**Schizosaccharomyces pombe SPAC6G10.03c (Probable cardiolipin-specific deacylase 1, mitochondrial)**

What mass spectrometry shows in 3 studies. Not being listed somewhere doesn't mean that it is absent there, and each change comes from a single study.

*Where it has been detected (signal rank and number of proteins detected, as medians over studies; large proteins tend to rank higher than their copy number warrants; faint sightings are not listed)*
  cultured cells; no. 1900 of 3600 (1 study)

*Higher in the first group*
  fission yeast p41-nmt1:slp1 cells grown in EMM; thiamine (6 h, slp1 repression) vs 0 h: quantified only in 6 h thiamine (n=4)
  Schizosaccharomyces pombe whole-cell lysates; phosphate-free medium for 4 h vs before starvation: 1.5×
  Schizosaccharomyces pombe whole-cell lysates; phosphate-free medium for 8 h vs before starvation: 1.8×
  Schizosaccharomyces pombe whole-cell lysates; phosphate-free medium for 12 h vs before starvation: 1.5×
  Schizosaccharomyces pombe whole-cell lysates; phosphate-free medium for 24 h vs before starvation: 1.6×